Effect of incubation at 29 °C on the Candidatus Lokiarchaeum ossiferum proteome

Candidatus Lokiarchaeum ossiferum is an Asgard archaeon that is normally grown at 20 °C in an anoxic enrichment culture with partner microbes. Subcultures were moved to 29 °C for 96 h and compared with subcultures kept at the usual temperature. The experiment tests how the archaeon responds to warmer conditions.

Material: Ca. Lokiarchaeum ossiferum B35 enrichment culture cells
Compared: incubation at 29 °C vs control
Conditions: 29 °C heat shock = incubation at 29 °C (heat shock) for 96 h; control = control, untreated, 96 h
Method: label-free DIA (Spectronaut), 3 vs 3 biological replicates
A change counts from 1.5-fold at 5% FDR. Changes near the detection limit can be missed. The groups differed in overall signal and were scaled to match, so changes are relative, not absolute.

Of 2487 proteins compared, 4 were higher and none lower in “29 °C heat shock” than in “control”.

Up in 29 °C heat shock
{"gene or accession": "GNAMCCOK_00266", "protein name": "hypothetical protein", "fold": "41-fold", "same direction in": "3/3"}
{"gene or accession": "GNAMCCOK_00267", "protein name": "hypothetical protein", "fold": "33-fold", "same direction in": "3/3"}
{"gene or accession": "GNAMCCOK_00268", "protein name": "hypothetical protein", "fold": "23-fold", "same direction in": "3/3"}
{"gene or accession": "GNAMCCOK_01666", "protein name": "hypothetical protein", "fold": "9.7-fold", "same direction in": "3/3"}

The three strongest increases are in GNAMCCOK_00266, 00267 and 00268, which are neighbouring genes and may form a single heat-responsive operon. All the proteins that rise have no functional annotation.